Liver proteins in adolescent male sheep after prenatal testosterone exposure

Male sheep fetuses were given testosterone directly during pregnancy to model the androgen excess that offspring of mothers with polycystic ovary syndrome may experience; controls received vehicle. Livers were sampled in adolescence and proteins were compared by label-free mass spectrometry. These animals develop raised blood cholesterol and insulin.

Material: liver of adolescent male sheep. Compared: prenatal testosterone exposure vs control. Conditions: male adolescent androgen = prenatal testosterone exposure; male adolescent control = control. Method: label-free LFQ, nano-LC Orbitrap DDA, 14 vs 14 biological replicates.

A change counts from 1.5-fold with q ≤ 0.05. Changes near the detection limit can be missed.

Of 3546 proteins compared, 6 were higher and none lower in “male adolescent androgen” than in “male adolescent control”.

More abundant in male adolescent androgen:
  ADAM10 (Disintegrin and metalloproteinase domain-containing protein 10) from Bos taurus [3.4×, 11/11 agree]
  LIMA1 (LIM domain and actin binding 1) from Ovis aries [3.1×, 13/14 agree]
  W5PFX4 (Uncharacterized protein) from Ovis aries [2.7×, 14/14 agree]
  APOA4 (Apolipoprotein A-IV) from Bos taurus [2.4×, 13/13 agree]
  W5PFF9 (Uncharacterized protein) from Ovis aries [2×, 14/14 agree]
  AKR1B1 (Uncharacterized protein) from Capra hircus [1.7×, 14/14 agree]

Apolipoprotein A-IV, a component of triglyceride-rich lipoproteins and HDL, is among the raised proteins, which fits the disturbed lipid handling seen in these animals. The metalloprotease ADAM10 and the actin-binding protein LIMA1 show the largest increases. The list is short, so it captures only the strongest effects.